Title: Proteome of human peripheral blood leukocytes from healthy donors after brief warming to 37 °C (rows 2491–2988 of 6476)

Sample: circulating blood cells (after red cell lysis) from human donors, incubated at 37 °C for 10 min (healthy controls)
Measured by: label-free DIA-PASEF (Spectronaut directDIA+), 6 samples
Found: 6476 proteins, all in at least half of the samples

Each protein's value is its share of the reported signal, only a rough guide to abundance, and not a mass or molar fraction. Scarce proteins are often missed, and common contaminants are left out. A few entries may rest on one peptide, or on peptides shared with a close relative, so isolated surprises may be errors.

NUTM2B/NUTM2E/NUTM2D/…	26 ppm
CEP170	26 ppm
NUP37	26 ppm
TMC8	26 ppm
TIMM9	26 ppm
ACOT13	25 ppm
MRI1	25 ppm
PRRC1	25 ppm
NUP62	25 ppm
SPAG9	25 ppm
PRMT1	25 ppm
TP53I11	25 ppm
HDAC1	25 ppm
DERL1	25 ppm
ITIH4	25 ppm
SLC25A1	25 ppm
THOP1	25 ppm
CP	25 ppm
PAPOLA	25 ppm
MACROD1	25 ppm
ECPAS	25 ppm
MPI	25 ppm
PRUNE1	25 ppm
TAP2	25 ppm
REL	25 ppm
TPD52	25 ppm
PFDN1	25 ppm
FMR1	25 ppm
ACSS1	25 ppm
POLR2E	25 ppm
CYB5R1	25 ppm
RWDD1	25 ppm
HNRNPH2	25 ppm
CPS1	25 ppm
CLEC4D	25 ppm
TGFB1I1	25 ppm
TMEM126A	25 ppm
GABPA	25 ppm
DPM3	25 ppm
PRPF38A	25 ppm
GORASP2	25 ppm
CRISPLD2	25 ppm
MAP3K2	25 ppm
RNPS1	25 ppm
WBP11	25 ppm
TPST2	25 ppm
S1PR4	25 ppm
RAB5A	25 ppm
RPL19	25 ppm
REXO2	25 ppm
UBQLN4	24 ppm
PDE12	24 ppm
WDR26	24 ppm
CMC4	24 ppm
IGHV1-18/IGHV1-2	24 ppm
VTI1B	24 ppm
PLCD1	24 ppm
PITPNM1	24 ppm
PI4KA	24 ppm
ZBP1	24 ppm
COPS6	24 ppm
GZMM	24 ppm
PDE5A	24 ppm
PSMG2	24 ppm
CHMP6	24 ppm
VPS11	24 ppm
RAB4A	24 ppm
LARP7	24 ppm
GGT1	24 ppm
TMED8	24 ppm
CUTC	24 ppm
RPL36	24 ppm
COX7A2L	24 ppm
STOML2	24 ppm
DGUOK	24 ppm
VPS4A	24 ppm
RAP1GAP2	24 ppm
GMPR	24 ppm
COMMD6	24 ppm
FBXO6	24 ppm
RBX1	24 ppm
RSL1D1	24 ppm
NUDCD1	24 ppm
RAVER1	24 ppm
GTF2B	24 ppm
TNFAIP8L2	24 ppm
MYL10	24 ppm
SELPLG	24 ppm
TBC1D15	24 ppm
USP8	24 ppm
MRE11	24 ppm
MAP2K7	24 ppm
ASH2L	24 ppm
THG1L	24 ppm
CXCR1	24 ppm
YIPF5	24 ppm
DAAM1	24 ppm
SSR4	24 ppm
ATAD3A	24 ppm
NUDT3	24 ppm
LRCH4	24 ppm
RAB22A	24 ppm
VCPIP1	24 ppm
PRKAB1	24 ppm
TRIOBP	24 ppm
WLS	24 ppm
CIAO2A	23 ppm
FIS1	23 ppm
FARSA	23 ppm
RAB6C	23 ppm
CASP6	23 ppm
MVB12B	23 ppm
ZC3H3	23 ppm
APOC1	23 ppm
RBCK1	23 ppm
PILRA	23 ppm
CD247	23 ppm
RPS28	23 ppm
MIA3	23 ppm
DLGAP4	23 ppm
MIX23	23 ppm
NSUN2	23 ppm
PTGR1	23 ppm
WASHC4	23 ppm
MTCH2	23 ppm
BZW2	23 ppm
EP300	23 ppm
ZFYVE19	23 ppm
Putative uncharacterized protein FLJ45256 (Q6ZSR6)	23 ppm
DCUN1D1	23 ppm
INPPL1	23 ppm
NXF1	23 ppm
HINT2	23 ppm
CHURC1-FNTB	23 ppm
HSD17B8	23 ppm
TERF2IP	23 ppm
SAR1B	23 ppm
CGGBP1	23 ppm
VPS16	23 ppm
PSMB5	23 ppm
EXOC2	23 ppm
RNASEK	23 ppm
PSD4	23 ppm
THOC2	23 ppm
BAZ1B	23 ppm
RBM42	23 ppm
IGSF6	23 ppm
MFSD1	23 ppm
UTRN	23 ppm
VPS13A	23 ppm
PROS1	23 ppm
AKAP13	23 ppm
SDHD	23 ppm
PLS1	23 ppm
PFKM	23 ppm
GLIPR1	23 ppm
FAM50A	23 ppm
ZW10	23 ppm
MFF	23 ppm
HTT	23 ppm
OSBPL11	23 ppm
CC2D1A	23 ppm
RNASEH2A	23 ppm
EHBP1L1	23 ppm
PRAF2	23 ppm
PTP4A2	23 ppm
SPNS1	23 ppm
EHD4	23 ppm
UQCRH	23 ppm
SKAP1	23 ppm
STX12	23 ppm
CDC73	23 ppm
CD300A	23 ppm
CRYBG1	23 ppm
RAPGEF2	23 ppm
MARCKSL1	23 ppm
LAMTOR5	23 ppm
IFT27	23 ppm
EMC2	23 ppm
DPM1	22 ppm
SERPINE1	22 ppm
RNASE6	22 ppm
RFX5	22 ppm
PLCL2	22 ppm
PRNP	22 ppm
RASA1	22 ppm
ELMO2	22 ppm
PPP1R12C	22 ppm
BRPF1	22 ppm
SLMAP	22 ppm
TRAF3IP3	22 ppm
ARMC6	22 ppm
SULT1A1	22 ppm
PYM1	22 ppm
TATDN1	22 ppm
SLC17A5	22 ppm
PFDN4	22 ppm
VPS8	22 ppm
MSH3	22 ppm
CA3	22 ppm
SMAD4	22 ppm
RHOT1	22 ppm
PSME3	22 ppm
PHPT1	22 ppm
GPR84	22 ppm
HSDL2	22 ppm
REPS2	22 ppm
TACC1	22 ppm
SLC27A3	22 ppm
EIF2B5	22 ppm
CBX5	22 ppm
IGHA1	22 ppm
NAAA	22 ppm
RPRD1B	22 ppm
PTPN18	22 ppm
SIGLEC7	22 ppm
UBE2G2	22 ppm
IRGQ	22 ppm
MEGF9	22 ppm
SNX18	22 ppm
TRIM58	22 ppm
OPTN	22 ppm
GATAD2A	22 ppm
ALG2	22 ppm
HIBCH	22 ppm
MTMR14	22 ppm
RTCA	22 ppm
DDAH1	22 ppm
RHOC	22 ppm
JAM3	22 ppm
PTPDC1	22 ppm
SIRT5	22 ppm
OPA1	22 ppm
NRF1	22 ppm
GGPS1	22 ppm
SPECC1	22 ppm
MSLN	22 ppm
CTPS1	22 ppm
CMC1	21 ppm
TMED1	21 ppm
TESC	21 ppm
FRYL	21 ppm
Putative histone PARylation factor 1-like (A8MVJ9)	21 ppm
PAG1	21 ppm
NKIRAS2	21 ppm
DOK1	21 ppm
TBC1D9B	21 ppm
RAP2C	21 ppm
OSBPL1A	21 ppm
TRAPPC2L	21 ppm
KCNAB1	21 ppm
SNRPC	21 ppm
EMB	21 ppm
IBA57	21 ppm
SBDS	21 ppm
SAE1	21 ppm
IGHM	21 ppm
MBOAT2	21 ppm
MAVS	21 ppm
MAP4K4	21 ppm
SFXN3	21 ppm
KAT8	21 ppm
CCZ1B/CCZ1	21 ppm
DGKZ	21 ppm
SLC14A1	21 ppm
ACRBP	21 ppm
SYNJ1	21 ppm
CNIH4	21 ppm
METAP2	21 ppm
CNST	21 ppm
COMMD5	21 ppm
PITHD1	21 ppm
XPO4	21 ppm
CNOT10	21 ppm
RNMT	21 ppm
GNAZ	21 ppm
N4BP1	21 ppm
ORC5	21 ppm
PPIE	21 ppm
APOL2	21 ppm
BCL10	21 ppm
AFG2B	21 ppm
SURF4	21 ppm
FAF1	21 ppm
OAS3	21 ppm
LARP1	21 ppm
FAHD2A	21 ppm
CCDC6	21 ppm
NDUFB7	21 ppm
RIPK1	21 ppm
CTDSP1	21 ppm
VPS18	21 ppm
HTRA2	21 ppm
CYSTM1	21 ppm
EIF4E3	21 ppm
PLA2G4A	21 ppm
PPIG	21 ppm
STAMBP	21 ppm
FKBP1B	21 ppm
SLC25A15	21 ppm
SNX15	21 ppm
ZSWIM8	21 ppm
CORO1B	21 ppm
CIB1	21 ppm
LEMD2	21 ppm
ITGA4	21 ppm
RPL21	21 ppm
IDUA	21 ppm
TRNT1	21 ppm
TTYH3	21 ppm
DNAJC5	20 ppm
AHCYL1	20 ppm
MRPL9	20 ppm
TMED4	20 ppm
CTCF	20 ppm
MAGOH	20 ppm
PDHX	20 ppm
SRP54	20 ppm
L2HGDH	20 ppm
RER1	20 ppm
SCRN1	20 ppm
RPA3	20 ppm
MLKL	20 ppm
NECAP1	20 ppm
EXOC5	20 ppm
ERAP2	20 ppm
KIAA0513	20 ppm
APH1B	20 ppm
NELFCD	20 ppm
RBMS1	20 ppm
GOLGA3	20 ppm
SKIC8	20 ppm
SERPING1	20 ppm
DDX21	20 ppm
SORT1	20 ppm
RTF1	20 ppm
NELFB	20 ppm
STEAP4	20 ppm
BCL7C	20 ppm
PELP1	20 ppm
AGTRAP	20 ppm
HYI	20 ppm
DPP4	20 ppm
SEC63	20 ppm
COMMD9	20 ppm
EXOC3	20 ppm
TOMM40	20 ppm
ITPR1	20 ppm
AZGP1	20 ppm
CSNK2A1	20 ppm
RIN3	20 ppm
TLE3	20 ppm
OSBPL2	20 ppm
GSK3B	20 ppm
HS1BP3	20 ppm
CPOX	20 ppm
NDUFA12	20 ppm
FAHD1	20 ppm
PSPC1	20 ppm
ATP11A	20 ppm
RHCE	20 ppm
WDR11	20 ppm
BCS1L	20 ppm
UBE2A	20 ppm
GC	20 ppm
SLC29A1	20 ppm
SRA1	20 ppm
CHMP4A	20 ppm
KPNA1	20 ppm
RHOB	20 ppm
CRYZL1	20 ppm
NTAN1	20 ppm
SELENOT	20 ppm
HTATSF1	20 ppm
TBCD	20 ppm
IDH3G	20 ppm
SULT1A3/SULT1A4	20 ppm
NUP85	20 ppm
CNPY4	20 ppm
WIPI2	20 ppm
TBC1D2B	19 ppm
ATXN3	19 ppm
PHF20L1	19 ppm
SF1	19 ppm
LETM1	19 ppm
IPO9	19 ppm
CLEC1B	19 ppm
NIN	19 ppm
AFG3L2	19 ppm
MIA2	19 ppm
PARP16	19 ppm
KNG1	19 ppm
CAMK2D	19 ppm
TAF9	19 ppm
PDP1	19 ppm
SERPINB2	19 ppm
PLEKHF2	19 ppm
MAPK13	19 ppm
EIF2A	19 ppm
RNF31	19 ppm
COMMD8	19 ppm
MAPKAPK2	19 ppm
FKBP11	19 ppm
HNRNPDL	19 ppm
TRAPPC11	19 ppm
RAPGEF6	19 ppm
SMC4	19 ppm
UBE2H	19 ppm
IKBKG	19 ppm
DNAJB6	19 ppm
ACSL5	19 ppm
GBP2	19 ppm
MEMO1	19 ppm
RPE	19 ppm
WDR91	19 ppm
RPL35A	19 ppm
FIP1L1	19 ppm
POLR2A	19 ppm
SEC24B	19 ppm
UBE4A	19 ppm
PGM3	19 ppm
FBXO7	19 ppm
LUC7L3	19 ppm
TSFM	19 ppm
PMPCA	19 ppm
WIPI1	19 ppm
RNF181	19 ppm
CMBL	19 ppm
SRRM1	19 ppm
CHID1	19 ppm
DMAC2L	19 ppm
CORO2A	19 ppm
IFIT3	19 ppm
CAPN7	19 ppm
RASGRP4	19 ppm
DHRS4	19 ppm
PTGES2	19 ppm
CNK3/IPCEF1/IPCEF1	19 ppm
CMPK2	19 ppm
GTF2F2	19 ppm
ATP5PF	19 ppm
RCC1	19 ppm
NDRG1	19 ppm
VPS41	19 ppm
NEDD4	19 ppm
SPATA13	19 ppm
DRG2	19 ppm
MRPL23	19 ppm
TC2N	19 ppm
TRMT10C	19 ppm
UBL4A	19 ppm
CHAMP1	19 ppm
CPD	19 ppm
ITSN1	19 ppm
NDUFS4	19 ppm
GK	18 ppm
XRN1	18 ppm
GABARAPL2	18 ppm
PRPF38B	18 ppm
CFB	18 ppm
SIRT2	18 ppm
SRP19	18 ppm
OSBPL9	18 ppm
MAST4	18 ppm
ZCCHC8	18 ppm
EPDR1	18 ppm
CASP10	18 ppm
TOR1B	18 ppm
PPP4R1	18 ppm
EPHX2	18 ppm
PSAT1	18 ppm
MSH2	18 ppm
NOP10	18 ppm
HIP1R	18 ppm
SP1	18 ppm
TMED2	18 ppm
ZBTB7A	18 ppm
VPS37A	18 ppm
CEBPE	18 ppm
RHOT2	18 ppm
PTER	18 ppm
CIRBP	18 ppm
TRAPPC13	18 ppm
FSCN1	18 ppm
SERPINB6	18 ppm
RIGI	18 ppm
TMBIM1	18 ppm
YKT6	18 ppm
SPRYD3	18 ppm
IAH1	18 ppm
NADK2	18 ppm
TIMM44	18 ppm
FN3K	18 ppm
PPP6R2	18 ppm
SUPT6H	18 ppm
GUK1	18 ppm
TBC1D10B	18 ppm
ANO6	18 ppm